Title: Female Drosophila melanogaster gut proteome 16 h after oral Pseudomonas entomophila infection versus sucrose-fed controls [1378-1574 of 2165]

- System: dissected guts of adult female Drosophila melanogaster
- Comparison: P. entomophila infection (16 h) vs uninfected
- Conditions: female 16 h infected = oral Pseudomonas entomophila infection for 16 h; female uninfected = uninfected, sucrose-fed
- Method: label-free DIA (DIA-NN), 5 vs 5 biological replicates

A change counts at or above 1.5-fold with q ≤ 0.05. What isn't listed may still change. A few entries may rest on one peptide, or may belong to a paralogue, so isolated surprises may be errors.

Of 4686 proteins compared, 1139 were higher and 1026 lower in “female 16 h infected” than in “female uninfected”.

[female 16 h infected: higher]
gene	accession	protein	fold
spdi	Q0KHX7	FI18193p1	1.9-fold
Nap1	Q9W1G7	LD21576p	1.9-fold
Dmel\CG10877	Q9VDL4	LP04613p	1.9-fold
Pglym78	Q9VAN7	Phosphoglycerate mutase	1.9-fold
Drp1	Q9VQE0	Dynamin-1-like protein	1.9-fold
GstO3	Q9VSL2	Glutathione S transferase O3	1.9-fold
Egm	Q5U117	Complex I assembly factor Egm, mitochondrial	1.9-fold
Dmel\CG13185	A8DYB0	Midasin	1.9-fold
Spn42Dd	Q7YTY6	Serine protease inhibitor 42Dd	1.9-fold
Dmel\CG8607	Q9VS44	Uncharacterized protein	1.9-fold
P5cr-2	Q9VEJ3	Pyrroline-5-carboxylate reductase	1.9-fold
alpha-Est7	Q9VIB5	Carboxylic ester hydrolase	1.9-fold
Dmel\CG13390	Q9VLN0	Mitochondrial ribosome-associated GTPase 2	1.9-fold
RtcB	Q9VIW7	RNA-splicing ligase RtcB homolog	1.9-fold
CLIP-190	Q9VJE5	Restin homolog	1.9-fold
IM33	Q9VQT8	Immune induced molecule 33, isoform A	1.9-fold
Dmel\CG17883	Q9W5H8	RE60063p	1.8-fold
ALiX	Q9VB05	ALG-2 interacting protein X	1.8-fold
ERp60	Q3YMU0	Protein disulfide-isomerase	1.8-fold
mRpS7	Q9VKX4	Small ribosomal subunit protein uS7m	1.8-fold
ETFB	Q0KHZ6	Electron transfer flavoprotein subunit beta	1.8-fold
Cypl	Q9W0Q2	Peptidyl-prolyl cis-trans isomerase	1.8-fold
CG9332	Q8INU6	Glyoxylate reductase/hydroxypyruvate reductase	1.8-fold
capt	Q9VPX6	Adenylyl cyclase-associated protein	1.8-fold
Dmel\CG8199	Q9VHB8	2-oxoisovalerate dehydrogenase subunit alpha	1.8-fold
Dmel\CG13321	Q7JZZ3	RE03883p	1.8-fold
dind	E2QCZ3	Diamond	1.8-fold
Hrb98DE/Hrb87F	P07909	Heterogeneous nuclear ribonucleoprotein A1	1.8-fold
Dmel\CG8435	Q7JVH0	Splicing factor YJU2	1.8-fold
Nep5	Q8IMQ2	Neprilysin 5, isoform D	1.8-fold
Dmel\CG18765	Q4V4D1	IP10846p	1.8-fold
Sgt	Q9VJD4	LD24721p	1.8-fold
Nup358	A0A0B4K7J2	E3 SUMO-protein ligase RanBP2	1.8-fold
Rpn9	Q7KMP8	26S proteasome non-ATPase regulatory subunit 13	1.8-fold
Coq9	Q8MKN0	Ubiquinone biosynthesis protein COQ9, mitochondrial	1.8-fold
Dmel\CG6834	Q9VGJ7	FI23918p1	1.8-fold
bru2	Q0E8R3	Bruno 2, isoform E	1.8-fold
twf	Q9VFM9	Twinfilin	1.8-fold
Rok	Q9VXE3	Rho-associated protein kinase	1.8-fold
boca	Q8T9B6	LDLR chaperone boca	1.8-fold
Dmel\CG8738	A1Z7H8	Peptidase S1 domain-containing protein	1.8-fold
lva	Q8MSS1	Protein lava lamp	1.8-fold
Mecr	Q9V6U9	Enoyl-[acyl-carrier-protein] reductase, mitochondrial	1.8-fold
SKI3	Q6NNB2	LP07472p	1.8-fold
mRpL39	Q9VUJ0	Large ribosomal subunit protein mL39	1.8-fold
Dmel\CG5149	Q9VM22	MTOR-associated protein MEAK7	1.8-fold
Dmel\CG9784	M9PHS8	Uncharacterized protein, isoform C	1.8-fold
CAHbeta	Q9VHJ5	Carbonic anhydrase	1.8-fold
Ar3	Q9Y112	BcDNA.GH10614	1.8-fold
Slmap	Q9W5R5	Sarcolemmal membrane-associated protein	1.8-fold
Dmel\CG14354	Q9VBL8	AT11648p	1.8-fold
Gclc	Q9W3K5	Glutamate--cysteine ligase	1.8-fold
DCTN1-p150	P13496	Dynactin subunit 1	1.8-fold
Dmel\CG3358	Q7JUN9	Deoxyribonuclease TATDN1	1.8-fold
TpnC47D/TpnC73F	P47948	Troponin C, isoform 2	1.8-fold
RabGGTa	Q9VN77	Geranylgeranyl transferase type-2 subunit alpha	1.8-fold
Dmel\CG1671	Q7JQT9	LD47550p	1.8-fold
Dmel\CG12177	Q9VYA1	RE18811p	1.8-fold
Atg5	Q9W3R7	Autophagy protein 5	1.8-fold
Mpi	Q9VH77	Mannose-6-phosphate isomerase	1.8-fold
sicily	Q9VYS5	NADH dehydrogenase (ubiquinone) complex I, assembly factor 6 homolog	1.8-fold
Nuak	A0A6H2EG35	Nuak1 ortholog, isoform M	1.8-fold
nwk	X2JAU8	Protein nervous wreck	1.8-fold
EndoGI	Q9V3V9	Endonuclease G inhibitor, isoform A	1.8-fold
Dmel\CG3270	A1Z6N5	FAD-dependent oxidoreductase domain-containing protein 1	1.8-fold
LamC	Q03427	Lamin-C	1.8-fold
raptor	Q9W437	Raptor, isoform B	1.8-fold
AnxB10	P22465	Annexin B10	1.8-fold
ics	Q9V428	Icarus, isoform A	1.8-fold
Dmel\CG9993	Q9W2R1	Uncharacterized protein	1.8-fold
Dmel\CG12766	Q9VZK8	Aldo_ket_red domain-containing protein	1.8-fold
Rop	Q07327	Protein ROP	1.8-fold
Dmel\CG15717	Q9VYG8	CG15717-PA	1.8-fold
RpS2	P31009	Small ribosomal subunit protein uS5	1.8-fold
Tap42	Q9VJZ5	LD07294p	1.8-fold
Chchd3	Q9VA18	Coiled-coil-helix-coiled-coil-helix domain containing 3	1.8-fold
Zasp66	Q8IQB4	Z band alternatively spliced PDZ-motif protein 66, isoform E	1.8-fold
Mocs2B	Q9VBX2	Molybdopterin synthase catalytic subunit	1.8-fold
Gart	P00967	Trifunctional purine biosynthetic protein adenosine-3	1.8-fold
wls	Q95ST2	Protein wntless	1.8-fold
PCB	Q0E9E2	Pyruvate carboxylase	1.8-fold
DppIII	Q9VHR8	Dipeptidyl peptidase 3	1.8-fold
Dmel\CG17271	Q9VDI5	Uncharacterized protein, isoform A	1.8-fold
CG2396	A1Z7K2	FI03455p	1.8-fold
Spt-I	Q6NR46	Serine palmitoyltransferase 1	1.8-fold
Zip48C	Q8SWW2	CG13189 protein	1.8-fold
Ogdh	A8JNU6	Oxoglutarate dehydrogenase (succinyl-transferring)	1.8-fold
l(2)k05819	Q9VQZ1	Lethal (2) k05819, isoform A	1.8-fold
CCT6	Q9VXQ5	Chaperonin containing TCP1 subunit 6	1.8-fold
Dmel\CG14411	Q9VY15	FI17948p1	1.8-fold
Atpalpha	P13607	Sodium/potassium-transporting ATPase subunit alpha	1.8-fold
Ost48	Q24319	Dolichyl-diphosphooligosaccharide--protein glycosyltransferase 48 kDa subunit	1.8-fold
eEF1delta	Q9VL18	Probable elongation factor 1-delta	1.8-fold
eIF3l	Q9VTU4	Eukaryotic translation initiation factor 3 subunit L	1.8-fold
CG6724	Q9VKQ3	Ribosome biogenesis protein WDR12 homolog	1.8-fold
Hsc70-2	P11146	Heat shock 70 kDa protein cognate 2	1.8-fold
Dmel\CG5613	Q9VX51	Mannosyl-glycoprotein endo-beta-N-acetylglucosaminidase	1.8-fold
Dmel\CG7789	Q9VAG9	3'(2'),5'-bisphosphate nucleotidase 1	1.8-fold
Echs1	Q7JR58	Enoyl-CoA hydratase, short chain 1, isoform A	1.8-fold

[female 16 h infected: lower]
gene	accession	name	fold
ND-PDSW	Q9VQR2	NADH dehydrogenase [ubiquinone] 1 beta subcomplex subunit 10	1.9-fold
Tsp2A	O46101	Tetraspanin-2A	1.9-fold
RpL34a	Q9VBH8	60S ribosomal protein L34	1.9-fold
Dmel\CG42307	B7Z0C9	GH15104p1	1.9-fold
RpS26	P13008	Small ribosomal subunit protein eS26	1.9-fold
Dmel\CG12123	Q9W3F5	GH02722p	1.9-fold
Pdk1	Q9W0V1	3-phosphoinositide-dependent protein kinase 1	1.9-fold
asrij	Q9W1X9	OCIA domain-containing protein 1	1.9-fold
UQCR-6.4	Q500Y7	GEO11443p1	1.9-fold
RpS13	Q03334	Small ribosomal subunit protein uS15	1.9-fold
Srp19	P49963	Signal recognition particle 19 kDa protein	1.9-fold
Atg9	A0A0B4KF86	Autophagy-related protein 9	1.9-fold
PCID2	Q9VTL1	PCI domain-containing protein 2 homolog	1.9-fold
Bet1	Q9VVX6	Blocked early in transport 1, isoform A	1.9-fold
Myo28B1	Q8IPH8	Myosin 28B1, isoform B	1.9-fold
Smvt	Q9V9U1	FI02923p	1.9-fold
GCS2alpha	Q7KMM4	Glucosidase II subunit alpha	1.9-fold
Pitslre	Q9VPC0	Serine/threonine-protein kinase PITSLRE	1.9-fold
RpL36	P49630	Large ribosomal subunit protein eL36	1.9-fold
Gp150	Q8MLT4	Gp150, isoform D	1.9-fold
wupA	P36188	Troponin I	1.9-fold
RhoGDI	Q9VW59	Rho GDP-dissociation inhibitor 3	1.9-fold
Dmel\CG31370	Q9VBS8	IP10876p	1.9-fold
Tim22	Q8IN78	Mitochondrial import inner membrane translocase subunit Tim22	1.9-fold
Pgant5	Q6WV17	Polypeptide N-acetylgalactosaminyltransferase 5	1.9-fold
Syx1A	Q24547	Syntaxin-1A	1.9-fold
Vps25	Q7JXV9	Vacuolar protein-sorting-associated protein 25	1.9-fold
Dmel\CG12795	Q9VQQ7	LD41381p	1.9-fold
Arl1	P25160	ADP-ribosylation factor-like protein 1	1.9-fold
Drat	Q961L4	Death resistor Adh domain containing target, isoform C	1.9-fold
PIG-Wb	Q9W096	Phosphatidylinositol-glycan biosynthesis class W protein	1.9-fold
Sirt4	Q8IRR5	NAD-dependent protein deacylase Sirt4	1.9-fold
Rab10	O15971	LD39986p	1.9-fold
Bsg	Q7KTJ7	Basigin, isoform G	1.8-fold
Cyp4d8	Q9VS79	Cytochrome P450 4d8	1.8-fold
Tsp42Ee	Q7KJ73	Tetraspanin	1.8-fold
Jra	P18289	Transcription factor Jra	1.8-fold
RpS25	P48588	Small ribosomal subunit protein eS25	1.8-fold
Nct	Q9VC27	Nicastrin	1.8-fold
CG33169	Q8SY72	Single-pass membrane and coiled-coil domain-containing protein 4 homolog	1.8-fold
ADD1	A1Z8R2	ADD domain-containing protein 1, isoform A	1.8-fold
Herp	Q9VLW9	Homocysteine-induced endoplasmic reticulum protein, isoform A	1.8-fold
Dmel\CG11158	Q9I7S2	RH22417p	1.8-fold
RpS4	P41042	Small ribosomal subunit protein eS4	1.8-fold
TBCD	Q9VQ78	Tubulin-specific chaperone D	1.8-fold
up	P19351	Troponin T, skeletal muscle	1.8-fold
tau	Q9VB15	Microtubule-associated protein	1.8-fold
Dmel\CG9018	Q9W039	Uncharacterized protein, isoform A	1.8-fold
Vps20	Q9W236	Vacuolar protein sorting 20, isoform A	1.8-fold
Dmel\CG8372	Q8IPG2	LP11186p	1.8-fold
Cyp6w1	Q9V9L1	Probable cytochrome P450 6w1	1.8-fold
roh	Q0E8X7	Reduction of Rh1, isoform A	1.8-fold
Chmp1	Q95SH2	Charged multivesicular body protein 1, isoform A	1.8-fold
Rb97D	Q02926	Ribonucleoprotein RB97D	1.8-fold
Acp36DE	Q9V3R1	Accessory gland protein Acp36DE	1.8-fold
Dmel\CG7536	Q9VWZ2	LD30826p	1.8-fold
BcDNA:RE40923	Q8I0T1	RE40923p	1.8-fold
RpL32	P04359	Large ribosomal subunit protein eL32	1.8-fold
Fip1	Q9VN31	Pre-mRNA 3'-end-processing factor FIP1	1.8-fold
Top3alpha	Q9NG98	DNA topoisomerase 3-alpha	1.8-fold
atilla	Q9VK99	Protein quiver	1.8-fold
anon-35F/36A	Q9NK57	NIF3-like protein 1	1.8-fold
Pex16	Q9VPB9	Peroxisomal membrane protein PEX16	1.8-fold
Dmel\CG14606	A0A1Z1CGZ4	Uncharacterized protein, isoform C	1.8-fold
Zmynd10	Q9VU41	Zinc finger MYND domain-containing protein 10 homolog	1.8-fold
Dpm3	Q2PDR0	Dolichol-phosphate mannosyltransferase subunit 3	1.8-fold
Hip14	Q9VUW9	Palmitoyltransferase Hip14	1.8-fold
Cat	P17336	Catalase	1.8-fold
Nrt	P23654	Neurotactin	1.8-fold
Dmel\CG5541	Q9VXZ2	RE23381p	1.8-fold
Dmel\CG14196	Q9VWK0	IP13170p	1.8-fold
Dmel\CG18747	Q9I7L1	Arrestin_C domain-containing protein	1.8-fold
Dmel\CG2076	Q9VZ34	RH72958p	1.8-fold
l(1)10Bb	O97454	Protein BUD31 homolog	1.8-fold
SmB	Q05856	Small nuclear ribonucleoprotein-associated protein B	1.8-fold
CG12096	Q9VYG1	26S proteasome non-ATPase regulatory subunit 5	1.8-fold
galla-1	Q9V968	MIP18 family protein galla-1	1.8-fold
mRpS28	A1ZBA5	FI07234p	1.8-fold
HINT1	Q8STA5	Histidine triad nucleotide binding protein 1, isoform A	1.8-fold
BcDNA:RH04491	Q8MMD0	RH04491p	1.8-fold
Tes	A1ZAT5	Testin	1.8-fold
Dmel\CG7382	Q9VMR0	Mitochondrial import inner membrane translocase subunit Tim21	1.8-fold
gzl	Q9VI20	E3 ubiquitin-protein ligase Godzilla	1.8-fold
Der-1	Q9VQ57	Derlin-1	1.8-fold
Dmel\CG1941	Q7JYK2	Acyltransferase	1.8-fold
c12.1	Q9V3B6	Protein CWC15 homolog	1.8-fold
Dmel\CG6340	Q9VXU3	GH25653p	1.8-fold
Dmel\CG31676	Q9VII5	Protein quiver	1.8-fold
TM9SF3	Q9VRN1	Transmembrane 9 superfamily member	1.8-fold
Dpit47	A1Z6M6	DNA polymerase interacting tetratricopeptide repeat-containing, protein of 47 kDa	1.8-fold
awd	P08879	Nucleoside diphosphate kinase	1.8-fold
zf30C	Q9VL91	LD23102p	1.8-fold
MFS16	Q8MLW5	Major facilitator superfamily transporter 16, isoform B	1.8-fold
Dmel\CG8726	A1Z782	PX domain-containing protein kinase-like protein	1.8-fold
for	Q03043	cGMP-dependent protein kinase, isozyme 2 forms cD4/T1/T3A/T3B	1.8-fold
anon-WO0140519.201	Q7K4G8	LD40944p	1.8-fold
Dmel\CG14219	Q9VWG5	NRF domain-containing protein	1.8-fold
CG12375	Q9VLS9	Beta-lactamase-like protein 2 homolog	1.8-fold